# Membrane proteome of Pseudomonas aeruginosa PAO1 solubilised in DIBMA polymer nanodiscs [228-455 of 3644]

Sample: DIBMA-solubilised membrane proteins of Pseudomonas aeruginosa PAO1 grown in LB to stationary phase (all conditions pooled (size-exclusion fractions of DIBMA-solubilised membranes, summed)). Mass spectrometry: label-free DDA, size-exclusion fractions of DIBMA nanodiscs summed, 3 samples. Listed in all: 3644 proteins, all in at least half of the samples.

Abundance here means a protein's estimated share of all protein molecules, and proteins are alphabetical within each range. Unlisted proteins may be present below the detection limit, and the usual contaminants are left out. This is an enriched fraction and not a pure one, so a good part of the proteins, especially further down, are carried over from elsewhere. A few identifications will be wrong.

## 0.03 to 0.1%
accA – Acetyl-coenzyme A carboxylase carboxyl transferase subunit alpha
accC – Biotin carboxylase
acnA – Aconitate hydratase A
acsA1 – Acetyl-coenzyme A synthetase 1
aer – Methyl-accepting chemotaxis protein Aer
algC – Phosphomannomutase/phosphoglucomutase
algR – Positive alginate biosynthesis regulatory protein
algU – RNA polymerase sigma-H factor
ansB – Glutaminase-asparaginase
aotP – Arginine/ornithine transport ATP-binding protein AotP
aspA – Aspartate ammonia-lyase
aspC – Aspartate aminotransferase
aspS – Aspartate--tRNA(Asp/Asn) ligase
bkdA1 – 2-oxoisovalerate dehydrogenase subunit alpha
bkdA2 – 2-oxoisovalerate dehydrogenase subunit beta
bkdB – Lipoamide acyltransferase component of branched-chain alpha-keto acid dehydrogenase complex
ccmE – Cytochrome c-type biogenesis protein CcmE
cheY – Chemotaxis protein CheY
clpB – Chaperone protein ClpB
ctpM – Methyl-accepting chemotaxis protein CtpM
dapA – 4-hydroxy-tetrahydrodipicolinate synthase
dapD – 2,3,4,5-tetrahydropyridine-2,6-dicarboxylate N-succinyltransferase
davD – Glutarate-semialdehyde dehydrogenase
dnaN – Beta sliding clamp
dsbA – Thiol:disulfide interchange protein DsbA
fabA – 3-hydroxydecanoyl-[acyl-carrier-protein] dehydratase
fabV – Enoyl-[acyl-carrier-protein] reductase [NADH]
fba – Fructose-bisphosphate aldolase
fdxA – Ferredoxin 1
fliN – Flagellar motor switch protein FliN
fpr – Ferredoxin--NADP reductase
ftnA – Bacterial ferritin
ftsZ – Cell division protein FtsZ
gcvH1 – Glycine cleavage system H protein 1
gcvP1 – Glycine dehydrogenase (decarboxylating) 1
gdhB – NAD-specific glutamate dehydrogenase
glnA – Glutamine synthetase
gltA – Citrate synthase
glyA2 – Serine hydroxymethyltransferase 2
glyA3 – Serine hydroxymethyltransferase 3
guaA – GMP synthase [glutamine-hydrolyzing]
hemL – Glutamate-1-semialdehyde 2,1-aminomutase
hslU – ATP-dependent protease ATPase subunit HslU
htpX – Protease HtpX
ihfA – Integration host factor subunit alpha
ihfB – Integration host factor subunit beta
infA – Translation initiation factor IF-1
infB – Translation initiation factor IF-2
lepB – Signal peptidase I
lldD – L-lactate dehydrogenase
lolA – Outer-membrane lipoprotein carrier protein
lpdV – Dihydrolipoyl dehydrogenase
lpxC – UDP-3-O-acyl-N-acetylglucosamine deacetylase
lysS – Lysine--tRNA ligase
mcpB – Methyl-accepting chemotaxis protein McpB
mcpN – Methyl-accepting chemotaxis protein McpN
minE – Cell division topological specificity factor
mmsA – Methylmalonate-semialdehyde dehydrogenase [acylating]
mmsB – 3-hydroxyisobutyrate dehydrogenase
mqo2 – Probable malate:quinone oxidoreductase 2
nadE – NH(3)-dependent NAD(+) synthetase
napA – Periplasmic nitrate reductase
nqrA – Na(+)-translocating NADH-quinone reductase subunit A
nusG – Transcription termination/antitermination protein NusG
PA0039 – hypothetical protein
PA0179 – probable two-component response regulator
PA0277 – putative Zn-dependent peptidase
PA0306.1 – Uncharacterized protein
PA0315 – hypothetical protein
PA0316
PA0388 – hypothetical protein
PA0447 – glutaryl-CoA dehydrogenase
PA0506 – probable acyl-CoA dehydrogenase
PA0518 – cytochrome c-551 precursor
PA0519 – nitrite reductase precursor
PA0576 – sigma factor RpoD
PA0594 – peptidyl-prolyl cis-trans isomerase SurA
PA0720 – helix destabilizing protein of bacteriophage Pf1
PA0782 – proline dehydrogenase PutA
PA0796 – carboxyphosphonoenolpyruvate phosphonomutase
PA0833 – hypothetical protein
PA0936 – lipopolysaccharide biosynthetic protein LpxO2
PA0938
PA0946 – hypothetical protein
PA1011 – hypothetical protein
PA1053 – conserved hypothetical protein
PA1076 – hypothetical protein
PA1156 – NrdA, catalytic component of class Ia ribonucleotide reductase
PA1216 – hypothetical protein
PA1244
PA1324 – hypothetical protein
PA1341
PA1458 – probable two-component sensor
PA1550 – hypothetical protein
PA1551 – probable ferredoxin
PA1552 – Cytochrome c oxidase, cbb3-type, CcoP subunit
PA1554 – Cytochrome c oxidase, cbb3-type, CcoN subunit
PA1555.1 – Cytochrome c oxidase, cbb3-type, CcoQ subunit
PA1557 – Cytochrome c oxidase, cbb3-type, CcoN subunit
PA1579 – Uncharacterized protein PA1579
PA1581 – succinate dehydrogenase (C subunit)
PA1585 – 2-oxoglutarate dehydrogenase (E1 subunit)
PA1746 – hypothetical protein
PA1767 – hypothetical protein
PA1770 – phosphoenolpyruvate synthase
PA1772 – Putative 4-hydroxy-4-methyl-2-oxoglutarate aldolase
PA1789 – hypothetical protein
PA1833 – probable oxidoreductase
PA1999 – dehydrocarnitine CoA transferase, subunit A
PA2013 – putative 3-methylglutaconyl-CoA hydratase
PA2015 – putative isovaleryl-CoA dehydrogenase
PA2235
PA2290 – glucose dehydrogenase
PA2442 – glycine cleavage system protein T2
PA2552 – probable acyl-CoA dehydrogenase
PA2554 – probable short-chain dehydrogenase
PA2573 – probable chemotaxis transducer
PA2624 – isocitrate dehydrogenase
PA2634 – Isocitrate lyase
PA2659 – hypothetical protein
PA2709 – cysteine synthase A
PA2815 – probable acyl-CoA dehydrogenase
PA2864 – conserved hypothetical protein
PA2867 – probable chemotaxis transducer
PA2883 – hypothetical protein
PA2953 – Electron transfer flavoprotein-ubiquinone oxidoreductase
PA2976 – ribonuclease E
PA3021 – hypothetical protein
PA3042 – hypothetical protein
PA3190 – probable binding protein component of ABC sugar transporter
PA3203 – hypothetical protein
PA3244 – cell division inhibitor MinD
PA3295 – probable HIT family protein
PA3299 – long-chain-fatty-acid--CoA ligase
PA3313 – putative periplasmic organophosphorous compound-binding protein
PA3332 – Uncharacterized PhzA/B-like protein PA3332
PA3347 – HptB-dependent secretion and biofilm anti anti-sigma factor HsbA
PA3349 – probable chemotaxis protein
PA3440 – conserved hypothetical protein
PA3694 – hypothetical protein
PA3729 – conserved hypothetical protein
PA3731 – conserved hypothetical protein
PA3770 – inosine-5-monophosphate dehydrogenase
PA3804 – hypothetical protein
PA3813 – probable iron-binding protein IscU
PA3836 – hypothetical protein
PA3922 – Uncharacterized protein PA3922
PA3988 – LPS-assembly lipoprotein LptE
PA4005 – conserved hypothetical protein
PA4015 – conserved hypothetical protein
PA4022 – hydrazone dehydrogenase, HdhA
PA4206 – probable Resistance-Nodulation-Cell Division (RND) efflux membrane fusion protein precursor
PA4317 – hypothetical protein
PA4329 – pyruvate kinase II
PA4360 – hypothetical protein
PA4372 – hypothetical protein
PA4423 – conserved hypothetical protein
PA4430 – probable cytochrome b
PA4454 – conserved hypothetical protein
PA4459 – Lipopolysaccharide export system protein LptC
PA4481 – rod shape-determining protein MreB
PA4595 – probable ATP-binding component of ABC transporter
PA4632 – putative Zn-dependent peptidase
PA4633 – probable chemotaxis transducer
PA4699 – hypothetical protein
PA4723 – suppressor protein DksA
PA4745 – N utilization substance protein A
PA4874 – conserved hypothetical protein
PA5005 – probable carbamoyl transferase
PA5037 – hypothetical protein
PA5046 – malic enzyme
PA5130 – conserved hypothetical protein
PA5134 – carboxyl-terminal processing protease, CtpA
PA5146 – hypothetical protein
PA5148 – Probable Fe(2+)-trafficking protein
PA5153 – amino acid (lysine/arginine/ornithine/histidine/octopine) ABC transporter periplasmic binding protein
PA5163 – glucose-1-phosphate thymidylyltransferase
PA5245 – conserved hypothetical protein
PA5257 – hypothetical protein
PA5289 – hypothetical protein
PA5303 – conserved hypothetical protein
PA5305 – conserved hypothetical protein
PA5312 – Aldehyde dehydrogenase
PA5333 – conserved hypothetical protein
PA5427 – alcohol dehydrogenase
PA5505 – probable TonB-dependent receptor
PA5528 – hypothetical protein
panB2 – 3-methyl-2-oxobutanoate hydroxymethyltransferase 2
pckA – Phosphoenolpyruvate carboxykinase (ATP)
pctB – Methyl-accepting chemotaxis protein PctB
pgk – Phosphoglycerate kinase
phhC – Aromatic-amino-acid aminotransferase
phzS – 5-methylphenazine-1-carboxylate 1-monooxygenase
pilG – Protein PilG
pilH – Protein PilH
pilM – Type IV pilus inner membrane component PilM
pilP – Type IV pilus inner membrane component PilP
pmpR – Transcriptional regulatory protein PmpR
ppnP – Pyrimidine/purine nucleoside phosphorylase
pqsB – 2-heptyl-4(1H)-quinolone synthase subunit PqsB
prs – Ribose-phosphate pyrophosphokinase
ptsN – Nitrogen regulatory protein
purA – Adenylosuccinate synthetase
purC – Phosphoribosylaminoimidazole-succinocarboxamide synthase
pyrD – Dihydroorotate dehydrogenase (quinone)
pyrG – CTP synthase
recA – Protein RecA
rho – Transcription termination factor Rho
rph – Ribonuclease PH
rpmI – Large ribosomal subunit protein bL35
secA – Protein translocase subunit SecA
secB – Protein-export protein SecB
secD – Protein translocase subunit SecD
secF – Protein translocase subunit SecF
secY – Protein translocase subunit SecY
spuD – Putrescine-binding periplasmic protein SpuD
ssb – Single-stranded DNA-binding protein
tal – Transaldolase
tatA – Sec-independent protein translocase protein TatA
tolQ – Tol-Pal system protein TolQ
tpx – Thiol peroxidase
ubiE – Ubiquinone/menaquinone biosynthesis C-methyltransferase UbiE
ubiG – Ubiquinone biosynthesis O-methyltransferase
wbpA – UDP-N-acetyl-D-glucosamine 6-dehydrogenase
wbpB – UDP-N-acetyl-2-amino-2-deoxy-D-glucuronate oxidase
wbpI – UDP-2,3-diacetamido-2,3-dideoxy-D-glucuronate 2-epimerase
yfiB – Outer-membrane lipoprotein YfiB
yidC – Membrane protein insertase YidC